V-type proton ATPase subunit G (ATP6V1G1), Chlorocebus sabaeus [A0A0D9RKJ3]

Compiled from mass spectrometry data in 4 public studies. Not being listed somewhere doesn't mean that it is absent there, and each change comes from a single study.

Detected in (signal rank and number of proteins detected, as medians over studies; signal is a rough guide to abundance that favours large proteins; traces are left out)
COS-7 cells — no. 1300 of 7900 (1 study)
Vero E6 cells (Chlorocebus sabaeus with Severe acute respiratory syndrome coronavirus 2) — no. 1200 of 4400 (3 studies, 540 to 3000)
Vero E6 cells — no. 3100 of 6100 (1 study)